# PBL17 (Probable serine/threonine-protein kinase PBL17), Arabidopsis thaliana [Q8H1E3]

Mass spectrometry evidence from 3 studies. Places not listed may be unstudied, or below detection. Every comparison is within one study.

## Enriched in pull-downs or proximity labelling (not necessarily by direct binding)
TurboID-YFP-LTI6b pull-down vs no-bait background control, in Col-0, in streptavidin pull-downs from 5-day-old Arabidopsis thaliana whole seedlings: quantified only in Col-0 LTI6b bait (n=3)
TurboID-YFP-LTI6b pull-down vs untagged rhm1-1 background, in streptavidin pull-downs from biotin-treated rhm1-1 mutant seedlings expressing TurboID-YFP-LTI6b vs streptavidin pull-downs from biotin-treated rhm1-1 mutant seedlings without TurboID construct: quantified only in LTI6b in rhm1-1 (n=3)
TurboID-ROP6 pull-down vs TurboID-YFP alone, both IAA-treated, in streptavidin pull-downs from 7-day-old Arabidopsis thaliana seedlings expressing TurboID-Venus-ROP6 vs streptavidin pull-downs from 7-day-old Arabidopsis thaliana seedlings expressing TurboID-YFP: quantified only in ROP6 IAA (n=3)
NRL5-miniTurbo pull-down vs promoter-only YFP-miniTurbo, both on control plates, in miniTurbo proximity-labelling pull-downs from Arabidopsis thaliana seedlings: 7.2× (n=6)
NRL5-miniTurbo pull-down vs promoter-only YFP-miniTurbo, both under low water potential, in miniTurbo proximity-labelling pull-downs from Arabidopsis thaliana seedlings: 3.7× (n=4)
NRL5 P335L-miniTurbo pull-down vs promoter-only YFP-miniTurbo, both on control plates, in miniTurbo proximity-labelling pull-downs from Arabidopsis thaliana seedlings: 7.9× (n=6)